# Interaction partners of leucine-rich repeat protein 1 (LRR1) in Plasmodium berghei parasites

Leucine-rich repeat protein 1 is the malaria-parasite version of SDS22, one of the oldest known partners of protein phosphatase 1 (PP1). In yeast and animals it binds PP1 and regulates mitosis, polarity and motility. Here, endogenously tagged LRR1 was immunoprecipitated from P. berghei ANKA parasites, and the precipitates were compared with those from the untagged parental line processed in the same way.

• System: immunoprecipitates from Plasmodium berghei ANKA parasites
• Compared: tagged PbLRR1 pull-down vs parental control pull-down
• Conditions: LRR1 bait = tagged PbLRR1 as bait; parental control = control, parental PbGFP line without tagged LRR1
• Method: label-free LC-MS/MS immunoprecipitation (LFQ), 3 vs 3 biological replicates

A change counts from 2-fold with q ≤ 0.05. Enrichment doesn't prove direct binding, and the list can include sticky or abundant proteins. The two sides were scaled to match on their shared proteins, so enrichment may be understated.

Of 476 proteins tested, 6 were enriched.

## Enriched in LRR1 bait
{"gene": "PBANKA_0516600", "protein_name": "leucine-rich repeat protein", "factor": "290×", "same_direction_in": "3/3"}
{"gene": "PBANKA_1028300", "protein_name": "serine/threonine protein phosphatase PP1", "factor": "36×", "same_direction_in": "3/3"}
{"gene": "PBANKA_0836800", "protein_name": "erythrocyte membrane associated protein 1", "factor": "2.1×", "same_direction_in": "3/3"}

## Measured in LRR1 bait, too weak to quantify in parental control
{"symbol": "PBANKA_0104900", "description": "RNA-binding protein, putative", "replicates_detected": "3/3"}
{"symbol": "PBANKA_1429100", "description": "conserved Plasmodium protein, unknown function", "replicates_detected": "3/3"}
{"symbol": "PBANKA_0515500", "description": "protein phosphatase inhibitor 3, putative", "replicates_detected": "3/3"}

The bait itself dominates, followed by the PP1 catalytic subunit, which confirms that LRR1 and PP1 form a complex in the parasite. Protein phosphatase inhibitor 3, another well-known PP1 regulator, was found only with the tagged bait, consistent with a ternary PP1–LRR1–I3 complex. The other co-purifying proteins, such as an RNA-binding protein and a protein of unknown function, are candidate partners that have not been tested individually.